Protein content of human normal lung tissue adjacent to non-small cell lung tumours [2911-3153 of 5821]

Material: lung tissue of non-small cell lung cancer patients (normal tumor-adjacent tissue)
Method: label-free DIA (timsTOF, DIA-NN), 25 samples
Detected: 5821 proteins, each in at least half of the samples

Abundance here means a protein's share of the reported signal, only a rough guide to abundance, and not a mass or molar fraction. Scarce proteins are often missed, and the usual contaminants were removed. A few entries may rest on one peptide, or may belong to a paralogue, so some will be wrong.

rank	gene	accession	amount (ppm)	found in
2911	FAM114A1	Q8IWE2	29	25/25
2912	WASHC3	Q9Y3C0	29	23/25
2913	HDAC2	Q92769	29	25/25
2914	CUTC	Q9NTM9	29	24/25
2915	DDX21	Q9NR30	29	25/25
2916	SCRN2	Q96FV2	29	25/25
2917	NSUN2	Q08J23	29	25/25
2918	DNM1	Q05193	29	19/25
2919	MARS1	P56192	29	25/25
2920	IGKV1-17	P01599	29	25/25
2921	DDRGK1	Q96HY6	29	25/25
2922	SDR39U1	Q9NRG7	29	25/25
2923	VPS51	Q9UID3	29	25/25
2924	TCOF1	Q13428	29	25/25
2925	HPR	P00739	28	24/25
2926	ARMC1	Q9NVT9	28	25/25
2927	PSEN1/PSEN2	P49768	28	25/25
2928	ENPP4	Q9Y6X5	28	25/25
2929	PRG4	Q92954	28	25/25
2930	VPS52	Q8N1B4	28	25/25
2931	PPP1R18	Q6NYC8	28	25/25
2932	ATP11A	P98196	28	25/25
2933	HYI	Q5T013	28	25/25
2934	UBE2G2	P60604	28	25/25
2935	HABP2	Q14520	28	25/25
2936	ITGAL	P20701	28	25/25
2937	PI4K2A	Q9BTU6	28	25/25
2938	HSPB8	Q9UJY1	28	22/25
2939	CAAP1	Q9H8G2	28	22/25
2940	MPI	P34949	28	25/25
2941	RABGGTB	P53611	28	25/25
2942	PXDN	Q92626	28	25/25
2943	MAP1B	P46821	28	25/25
2944	GSTZ1	O43708	28	25/25
2945	MRPL38	Q96DV4	28	25/25
2946	ZNF185	O15231	28	25/25
2947	DOCK11	Q5JSL3	28	25/25
2948	RALB	P11234	28	24/25
2949	IER3IP1	Q9Y5U9	28	20/25
2950	CEMIP2	Q9UHN6	28	25/25
2951	TNFAIP8	O95379	28	25/25
2952	DSG2	Q14126	28	25/25
2953	SELENOM	Q8WWX9	28	19/25
2954	PPFIBP1	Q86W92	28	25/25
2955	LSM5	Q9Y4Y9	28	25/25
2956	HMCN1	Q96RW7	28	25/25
2957	POLR2B	P30876	28	25/25
2958	PTK2	Q05397	28	25/25
2959	FCHO2	Q0JRZ9	28	25/25
2960	RHOF	Q9HBH0	28	25/25
2961	BAZ1B	Q9UIG0	28	25/25
2962	IGHD	P01880	28	23/25
2963	SCRIB	Q14160	28	25/25
2964	NAT10	Q9H0A0	28	25/25
2965	ARMCX3	Q9UH62	28	25/25
2966	HLA-C	P10321	28	21/25
2967	ARFGEF2/ARFGEF1	Q9Y6D5	28	25/25
2968	SIRPA/SIRPB1	P78324	27	24/25
2969	SYAP1	Q96A49	27	25/25
2970	ERLEC1	Q96DZ1	27	25/25
2971	STRN3	Q13033	27	25/25
2972	WDR18	Q9BV38	27	25/25
2973	GSK3A/GSK3B	P49840	27	25/25
2974	MMAB	Q96EY8	27	25/25
2975	MCEMP1	Q8IX19	27	20/25
2976	CPNE2	Q96FN4	27	25/25
2977	PNPLA6	Q8IY17	27	25/25
2978	FKBP15	Q5T1M5	27	25/25
2979	MT-ND3	P03897	27	24/25
2980	MSRB3	Q8IXL7	27	24/25
2981	EDC4	Q6P2E9	27	25/25
2982	S100A14	Q9HCY8	27	24/25
2983	RCN2	Q14257	27	25/25
2984	RGS19	P49795	27	23/25
2985	SVIP	Q8NHG7	27	24/25
2986	RALGAPB	Q86X10	27	25/25
2987	SLMAP	Q14BN4	27	25/25
2988	CHP1	Q99653	27	24/25
2989	YIPF4	Q9BSR8	27	22/25
2990	WDR5	P61964	27	25/25
2991	EI24	O14681	27	23/25
2992	ITGA2B	P08514	27	25/25
2993	PROCR	Q9UNN8	27	20/25
2994	SF3B4	Q15427	27	25/25
2995	PPOX	P50336	27	25/25
2996	PRPF3	O43395	27	25/25
2997	LCMT1	Q9UIC8	27	25/25
2998	ATXN2L	Q8WWM7	27	25/25
2999	ZFPL1	O95159	27	24/25
3000	ACTR10	Q9NZ32	27	25/25
3001	RAB12	Q6IQ22	27	25/25
3002	TBC1D2B	Q9UPU7	27	25/25
3003	MAN2B1	O00754	27	25/25
3004	PPIL3	Q9H2H8	27	25/25
3005	TXNRD2	Q9NNW7	27	25/25
3006	TGOLN2	O43493	27	25/25
3007	MMP14	P50281	27	25/25
3008	THEMIS2	Q5TEJ8	27	25/25
3009	NAA15	Q9BXJ9	27	25/25
3010	CRYM	Q14894	27	25/25
3011	DNAJC13	O75165	27	25/25
3012	PIR	O00625	26	25/25
3013	ALG8	Q9BVK2	26	24/25
3014	VAV1	P15498	26	25/25
3015	PBXIP1	Q96AQ6	26	25/25
3016	SERPINA5	P05154	26	25/25
3017	PGM2L1	Q6PCE3	26	25/25
3018	SGCE	O43556	26	24/25
3019	SETD7	Q8WTS6	26	25/25
3020	DLGAP4	Q9Y2H0	26	25/25
3021	ENSA	O43768	26	25/25
3022	AHNAK2	Q8IVF2	26	24/25
3023	SPRYD4	Q8WW59	26	25/25
3024	ADGRE5	P48960	26	25/25
3025	PDLIM4	P50479	26	24/25
3026	KPNA3	O00505	26	25/25
3027	BPHL	Q86WA6	26	25/25
3028	EVL	Q9UI08	26	25/25
3029	NOLC1	Q14978	26	25/25
3030	SYK	P43405	26	25/25
3031	AP3M2/AP3M1	P53677	26	22/25
3032	CDC42BPA/CDC42BPB	Q5VT25	26	25/25
3033	FAM136A	Q96C01	26	25/25
3034	YY1	P25490	26	25/25
3035	UBA7	P41226	26	25/25
3036	RAPH1/APBB1IP	Q70E73	26	23/25
3037	MAGED2	Q9UNF1	26	25/25
3038	CXCL12	P48061	26	24/25
3039	NIPSNAP3B/NIPSNAP3A	Q9BS92	26	24/25
3040	SDC4	P31431	26	25/25
3041	SPARCL1	Q14515	26	25/25
3042	SYNE1	Q8NF91	26	25/25
3043	SEC24B	O95487	26	25/25
3044	NOSTRIN	Q8IVI9	26	25/25
3045	CTNNBL1	Q8WYA6	26	25/25
3046	MTREX	P42285	26	25/25
3047	SHTN1	A0MZ66	26	25/25
3048	VPS35L	Q7Z3J2	26	25/25
3049	TMEM214	Q6NUQ4	26	25/25
3050	RTF1	Q92541	26	24/25
3051	HDHD5	Q9BXW7	26	25/25
3052	MTX2	O75431	26	25/25
3053	LRRK2	Q5S007	26	25/25
3054	AMDHD2	Q9Y303	26	24/25
3055	NPC1	O15118	26	25/25
3056	MGAT1	P26572	26	25/25
3057	KPNA6	O60684	26	25/25
3058	TOMM22	Q9NS69	26	25/25
3059	MYG1	Q9HB07	25	25/25
3060	DNAJB4	Q9UDY4	25	25/25
3061	PALD1	Q9ULE6	25	25/25
3062	STAG2	Q8N3U4	25	25/25
3063	SLC12A6/SLC12A4	Q9UHW9	25	25/25
3064	SNRPF	P62306	25	25/25
3065	CRTAC1	Q9NQ79	25	16/25
3066	TRAM1	Q15629	25	19/25
3067	ITGB4	P16144	25	25/25
3068	STRN	O43815	25	25/25
3069	STK4	Q13043	25	25/25
3070	PTPN23	Q9H3S7	25	25/25
3071	TMEM70	Q9BUB7	25	25/25
3072	FEN1	P39748	25	25/25
3073	ZNRD2	O60232	25	23/25
3074	MRE11	P49959	25	25/25
3075	PDS5B	Q9NTI5	25	25/25
3076	CRAT	P43155	25	25/25
3077	ILVBL	A1L0T0	25	25/25
3078	DOK2	O60496	25	24/25
3079	OGFR	Q9NZT2	25	25/25
3080	OSBPL8	Q9BZF1	25	25/25
3081	SUPT5H	O00267	25	25/25
3082	TM9SF1	O15321	25	25/25
3083	TMTC3	Q6ZXV5	25	25/25
3084	SIAE	Q9HAT2	25	25/25
3085	IGF2BP2	Q9Y6M1	25	25/25
3086	NUP88	Q99567	25	25/25
3087	DERL1	Q9BUN8	25	25/25
3088	SEC16A	O15027	25	25/25
3089	NUP133	Q8WUM0	25	25/25
3090	UMPS	P11172	25	25/25
3091	WDR82	Q6UXN9	25	25/25
3092	ADPRH	P54922	25	25/25
3093	COMMD9	Q9P000	25	25/25
3094	PLBD1	Q6P4A8	25	25/25
3095	SSH3	Q8TE77	25	25/25
3096	GHDC	Q8N2G8	25	25/25
3097	ODR4	Q5SWX8	25	24/25
3098	XPOT	O43592	25	25/25
3099	IGFBP4	P22692	25	22/25
3100	RGN	Q15493	25	25/25
3101	IFIT5	Q13325	25	25/25
3102	DPAGT1	Q9H3H5	25	24/25
3103	ALDH3A1/ALDH3B1/ALDH3B2/…	P30838	25	24/25
3104	ARIH1	Q9Y4X5	25	25/25
3105	VASN	Q6EMK4	25	25/25
3106	SCAMP4	Q969E2	25	24/25
3107	SDR16C5	Q8N3Y7	25	24/25
3108	ABI3	Q9P2A4	25	25/25
3109	NPEPL1	Q8NDH3	25	25/25
3110	MIA2	Q96PC5	24	25/25
3111	GOLGA2	Q08379	24	25/25
3112	UBE2V2	Q15819	24	24/25
3113	DNAJA4	Q8WW22	24	22/25
3114	MAP2	P11137	24	24/25
3115	PLPP1	O14494	24	24/25
3116	HOOK3	Q86VS8	24	25/25
3117	RIGI	O95786	24	25/25
3118	ELMO2	Q96JJ3	24	25/25
3119	TSC22D2/TSC22D1	O75157	24	22/25
3120	UNC13D	Q70J99	24	25/25
3121	SEL1L	Q9UBV2	24	25/25
3122	CERS2	Q96G23	24	23/25
3123	ITPR1	Q14643	24	25/25
3124	ERGIC3	Q9Y282	24	25/25
3125	TRIP6	Q15654	24	25/25
3126	GPHN	Q9NQX3	24	25/25
3127	TRPV2	Q9Y5S1	24	25/25
3128	KPNA1	P52294	24	25/25
3129	NUP160	Q12769	24	25/25
3130	FMNL2	Q96PY5	24	25/25
3131	DNAJA3	Q96EY1	24	25/25
3132	MDP1	Q86V88	24	25/25
3133	AP1S1	P61966	24	23/25
3134	TBL1XR1	Q9BZK7	24	25/25
3135	GOSR2	O14653	24	25/25
3136	TANGO2	Q6ICL3	24	25/25
3137	CARD16	Q5EG05	24	25/25
3138	SORT1	Q99523	24	24/25
3139	WDR44	Q5JSH3	24	25/25
3140	BAG1	Q99933	24	25/25
3141	GCLM	P48507	24	25/25
3142	NCKAP1L	P55160	24	25/25
3143	INPP1	P49441	24	24/25
3144	NEO1	Q92859	24	25/25
3145	TAOK3	Q9H2K8	24	25/25
3146	NADK2	Q4G0N4	24	25/25
3147	TMX2	Q9Y320	24	25/25
3148	CNPY3	Q9BT09	24	25/25
3149	ARSA	P15289	24	25/25
3150	ARRB2	P32121	24	25/25
3151	DRG2	P55039	24	25/25
3152	FGF2	P09038	24	21/25
3153	CLIP1	P30622	24	25/25